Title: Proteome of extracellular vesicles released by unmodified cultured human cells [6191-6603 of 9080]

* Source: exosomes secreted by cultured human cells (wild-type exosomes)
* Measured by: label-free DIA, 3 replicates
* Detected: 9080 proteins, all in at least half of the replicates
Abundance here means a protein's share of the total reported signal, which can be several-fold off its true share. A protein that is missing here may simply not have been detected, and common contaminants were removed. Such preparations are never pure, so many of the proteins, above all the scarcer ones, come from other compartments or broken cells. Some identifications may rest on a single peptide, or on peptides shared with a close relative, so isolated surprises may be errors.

gene	share (ppm)	detected in
TEC	5.5	3/3
CCDC120	5.5	3/3
CLK2	5.5	3/3
C11orf68	5.5	3/3
SLC27A4	5.5	3/3
FKBP2	5.5	3/3
SCAF8	5.5	3/3
DHCR7	5.5	3/3
ZMIZ1	5.5	3/3
ATAD1	5.4	3/3
PRXL2B	5.4	3/3
C1QL4	5.4	3/3
ZC3H14	5.4	3/3
ARHGAP44	5.4	3/3
ALYREF	5.4	3/3
ARID5B	5.4	3/3
DNAH6	5.4	3/3
RHOT2	5.4	3/3
ATXN1L	5.4	3/3
LSAMP	5.4	3/3
IL6ST	5.4	3/3
POLR1F	5.4	3/3
PLEKHA1	5.4	3/3
URM1	5.4	3/3
ST3GAL5	5.4	3/3
SHPRH	5.4	3/3
TTLL7	5.4	3/3
PCMTD1	5.4	3/3
ATRIP	5.4	3/3
PLEKHH3	5.4	3/3
PHF1	5.4	3/3
NDUFA6	5.4	3/3
ZNF696	5.4	3/3
ZCCHC2	5.4	3/3
RNF220	5.4	3/3
ESCO2	5.4	3/3
CCNL1	5.4	3/3
ATAD3A	5.4	3/3
TRIM4	5.4	3/3
B3GNTL1	5.4	3/3
CCDC134	5.4	3/3
BCL7A	5.4	3/3
EMC1	5.4	3/3
CDC42SE2	5.4	3/3
ABHD17A	5.4	3/3
ZNF805	5.4	3/3
SLCO4A1	5.4	3/3
ANG	5.4	3/3
MIF4GD	5.4	3/3
RAB36	5.3	3/3
PPP1R9B	5.3	3/3
XPNPEP3	5.3	3/3
PITPNC1	5.3	3/3
ATP5F1E/ATP5F1EP2	5.3	3/3
COX11	5.3	3/3
RND3	5.3	3/3
ALG11	5.3	3/3
SATB1	5.3	3/3
GHDC	5.3	3/3
NBEAL1	5.3	3/3
ATOX1	5.3	3/3
PLCL1	5.3	3/3
DENND5B	5.3	3/3
RGS12	5.3	3/3
MRPL36	5.3	3/3
RPGR	5.3	3/3
NOL7	5.3	3/3
TMEM192	5.3	3/3
TAB2	5.3	3/3
KAT8	5.3	3/3
MACROD1	5.3	3/3
MNAT1	5.3	3/3
FKBPL	5.3	3/3
KIAA0586	5.3	3/3
MATK	5.3	3/3
FERRY3	5.3	3/3
TRAK1	5.3	3/3
CROCC	5.3	3/3
TAB3	5.3	3/3
MANF	5.3	3/3
RNF25	5.3	3/3
MTF2	5.3	3/3
ATP5IF1	5.3	3/3
PGPEP1	5.3	3/3
ICA1L	5.3	3/3
MR1	5.3	3/3
SLC38A9	5.3	3/3
BMS1	5.3	3/3
IL1RAP	5.3	3/3
ARHGAP31	5.3	3/3
RHOBTB1	5.3	3/3
RBAK	5.3	3/3
ZDBF2	5.3	3/3
NCOA6	5.3	3/3
JMJD7	5.3	3/3
C11orf54	5.2	3/3
MUS81	5.2	3/3
INHBE	5.2	3/3
ALG8	5.2	3/3
EIF2AK1	5.2	3/3
CDH15	5.2	3/3
TAF8	5.2	3/3
CD83	5.2	3/3
REEP2	5.2	3/3
DNAJB2	5.2	3/3
TPD52	5.2	3/3
ARHGEF26	5.2	3/3
ATP9B	5.2	3/3
ZNF277	5.2	3/3
TXNRD3	5.2	3/3
NWD1	5.2	3/3
CPLANE2	5.2	3/3
WASHC2C	5.2	3/3
TMEM106B	5.2	3/3
OXSM	5.2	3/3
LDAF1	5.2	3/3
ERGIC3	5.2	3/3
ING4	5.2	3/3
SPIRE1	5.2	3/3
ZNF100	5.2	3/3
MRPL37	5.2	3/3
TMSB4X	5.2	3/3
MED28	5.2	3/3
RFFL	5.2	3/3
ZNRF2	5.2	3/3
TUG1	5.2	3/3
TBC1D22A	5.2	3/3
LARP6	5.2	3/3
GCSH	5.2	3/3
SLC22A17	5.2	3/3
TMEM121B	5.1	3/3
PCBD1	5.1	3/3
HOMEZ	5.1	3/3
TMLHE	5.1	3/3
SRRD	5.1	3/3
TPGS2	5.1	3/3
FNIP1	5.1	3/3
MID1IP1	5.1	3/3
RNASE4	5.1	3/3
SORBS3	5.1	3/3
HIRIP3	5.1	3/3
YEATS4	5.1	3/3
SGSM3	5.1	3/3
HOMER1	5.1	3/3
UBE2R2	5.1	3/3
SLC17A5	5.1	3/3
C1GALT1	5.1	3/3
P3H4	5.1	3/3
MSANTD2	5.1	3/3
FH	5.1	3/3
UTP20	5.1	3/3
ZMYM2	5.1	3/3
PATJ	5.1	3/3
THEM4	5.1	3/3
RSBN1L	5.1	3/3
CALCOCO2	5.1	3/3
ITSN2	5.1	3/3
MME	5.1	3/3
ARHGAP29	5.1	3/3
LAGE3	5.1	3/3
PPIF	5.1	3/3
ARHGAP22	5.1	3/3
SLAIN2	5.1	3/3
ZNFX1	5	3/3
C3	5	3/3
ZBTB9	5	3/3
MED29	5	3/3
CNN2	5	3/3
FKBP9	5	3/3
RAC3	5	3/3
CDR2L	5	3/3
SEMA4G	5	3/3
CACUL1	5	3/3
CCDC81	5	3/3
BMPER	5	3/3
GLRX	5	3/3
CDPF1	5	3/3
ANGPT1	5	3/3
PIP4P2	5	3/3
SYNC	5	2/3
POLR1G	5	3/3
NADK2	5	3/3
RAB24	5	3/3
SCG3	5	3/3
PDZD8	5	3/3
LARP1B	5	3/3
LRRTM4	5	3/3
STIL	5	3/3
FAM200A	5	3/3
POTEI	5	3/3
TMEM25	5	3/3
NEMP1	5	3/3
IMMT	5	3/3
MEAF6	5	3/3
CDC42BPG	5	3/3
RHBDF2	5	3/3
MTX1	5	3/3
ASB1	5	3/3
STOML1	5	3/3
CAMK4	5	3/3
DLGAP4	5	3/3
PHLDA2	5	3/3
EDNRA	5	3/3
DSC2	5	3/3
BCL2L1	5	3/3
ERCC5	5	3/3
ZNF771	5	3/3
RELN	5	3/3
AGPS	4.9	3/3
PMS2P1/PMS2P5/PMS2P2	4.9	3/3
NACAD	4.9	3/3
PDCD11	4.9	3/3
CHD7	4.9	3/3
SNX11	4.9	3/3
RNF167	4.9	3/3
NCOA3	4.9	3/3
RAD51D	4.9	3/3
TNRC6C	4.9	3/3
MRPL43	4.9	3/3
IFNAR2	4.9	3/3
MRPL47	4.9	3/3
ZDHHC8	4.9	3/3
SNRNP35	4.9	3/3
UQCRH	4.9	3/3
TERF1	4.9	3/3
ACAA1	4.9	3/3
CBY1	4.9	3/3
TP53I13	4.9	3/3
NOP14	4.9	3/3
SGO1	4.9	3/3
HINT2	4.9	3/3
FCGRT	4.9	3/3
ARFGAP3	4.9	3/3
TMTC3	4.9	3/3
RNF217	4.9	3/3
CLK3	4.9	3/3
NEU3	4.9	3/3
MED11	4.9	3/3
PCDHB16/PCDHB8	4.9	3/3
SDCCAG8	4.9	3/3
PCYOX1L	4.9	3/3
METTL21A	4.9	3/3
MRPL19	4.8	3/3
RAB3B	4.8	3/3
DNASE2	4.8	3/3
C1orf159	4.8	3/3
TC2N	4.8	3/3
EXTL3	4.8	3/3
TADA2B	4.8	3/3
GTF2H1	4.8	3/3
THSD7A	4.8	3/3
TRAK2	4.8	3/3
ERO1B	4.8	3/3
RETREG3	4.8	3/3
ALDH18A1	4.8	3/3
C1S	4.8	3/3
ARL4C	4.8	3/3
SUPT7L	4.8	3/3
CDH7	4.8	3/3
LNX2	4.8	3/3
TXNIP	4.8	3/3
MRPS2	4.8	3/3
DNMT3B	4.8	3/3
PLEKHA7	4.8	3/3
PGM5	4.8	3/3
ABHD16A	4.8	3/3
PHC2	4.8	3/3
C19orf44	4.8	3/3
MARVELD1	4.8	3/3
DUSP22	4.8	3/3
OGFOD3	4.8	3/3
SDC2	4.8	3/3
GSE1	4.8	3/3
HOXB9	4.8	3/3
SIX5	4.8	3/3
PANK1	4.8	3/3
WDFY2	4.8	3/3
MGRN1	4.8	3/3
ZFHX4	4.8	3/3
HECA	4.8	3/3
KHK	4.7	3/3
SOS2	4.7	3/3
NACC2	4.7	3/3
PHOSPHO2	4.7	3/3
IGDCC3	4.7	3/3
MAST2	4.7	3/3
SH3RF1	4.7	3/3
MACIR	4.7	3/3
ZNF791	4.7	3/3
TMEM70	4.7	3/3
TMCO1	4.7	3/3
KCTD8	4.7	3/3
DEF8	4.7	3/3
NDOR1	4.7	3/3
MAPK8IP2	4.7	3/3
SCAF11	4.7	3/3
TTMP	4.7	3/3
OGFOD2	4.7	3/3
POP5	4.7	3/3
ZGRF1	4.7	3/3
ALDH1A1	4.7	3/3
CDYL	4.7	3/3
WDSUB1	4.7	3/3
YME1L1	4.7	3/3
MORF4L1	4.7	3/3
FAT2	4.7	3/3
UNC5B	4.7	3/3
CENATAC	4.7	3/3
FHIP2B	4.7	3/3
ACSS1	4.7	3/3
TVP23B	4.7	3/3
FBXW5	4.7	3/3
DAZAP2	4.7	3/3
PCDHGA11	4.7	3/3
GAB1	4.7	3/3
UBASH3B	4.7	3/3
GMNN	4.7	3/3
KLHL23	4.7	3/3
WDR53	4.7	3/3
BAD	4.7	3/3
BORA	4.7	3/3
PLEKHG3	4.6	3/3
ERCC6	4.6	3/3
SPHK1	4.6	3/3
ESRP2	4.6	3/3
CWF19L2	4.6	3/3
AZI2	4.6	3/3
ZNF554	4.6	3/3
PIEZO1	4.6	3/3
NXT2/NXT1	4.6	3/3
UGT8	4.6	3/3
VAPB	4.6	3/3
ZNF569	4.6	3/3
ZYG11A	4.6	3/3
AGPAT2	4.6	3/3
EIF1B	4.6	3/3
BTD	4.6	3/3
TMEM243	4.6	3/3
XPA	4.6	3/3
ZNF566	4.6	3/3
UBXN2A	4.6	3/3
ZNF335	4.6	3/3
GLI2	4.6	3/3
ZMYND19	4.6	3/3
TBC1D12	4.6	3/3
AXIN1	4.6	3/3
GUCY1A2	4.6	3/3
CLDND1	4.6	3/3
GPR180	4.6	3/3
JADE1	4.6	3/3
PWWP2B	4.6	3/3
SIN3B	4.6	3/3
TNKS	4.6	3/3
CD99L2	4.6	3/3
CBX2	4.6	3/3
TSTD2	4.6	3/3
TRA2B	4.6	3/3
CIB1	4.6	3/3
GCAT	4.6	3/3
LRIG2	4.6	3/3
MYO5B	4.6	3/3
KLHL7	4.6	3/3
RAB6D	4.6	3/3
IL13RA1	4.6	3/3
BCL10	4.6	3/3
SNX21	4.5	3/3
ADCK1	4.5	3/3
PBX1	4.5	3/3
HERC3	4.5	3/3
FRA10AC1	4.5	3/3
NFKBIA	4.5	3/3
ZNF66	4.5	3/3
COX16	4.5	3/3
RNF138	4.5	3/3
BORCS8	4.5	3/3
MAPK8IP3	4.5	3/3
SLTM	4.5	3/3
PGF	4.5	3/3
MAGI1	4.5	3/3
FAM89B	4.5	3/3
PHF10	4.5	3/3
MAGEA1	4.5	3/3
SLC7A3	4.5	3/3
MORC4	4.5	3/3
CRCP	4.5	3/3
PDP1	4.5	3/3
TGDS	4.5	3/3
KALRN	4.5	3/3
SPNS1	4.5	3/3
RUSC2	4.5	3/3
GPR108	4.5	3/3
NUDT18	4.5	3/3
GRPEL1	4.5	3/3
CHPT1	4.5	3/3
NUDT1	4.5	3/3
ZMAT2	4.5	3/3
DENND1A	4.5	3/3
PPP1R37	4.5	3/3
TTBK2	4.5	3/3
NSL1	4.5	3/3
ARHGAP18	4.5	3/3
IL27RA	4.5	3/3
FBXW4	4.5	3/3
RPL7L1	4.5	3/3
SUPT20H	4.5	3/3
SCML1	4.5	3/3
UGCG	4.5	3/3
RFXANK	4.5	3/3
ABHD10	4.5	3/3
HYPK	4.5	3/3
BRD1	4.5	3/3
SLC7A6OS	4.5	3/3
DENND5A	4.5	3/3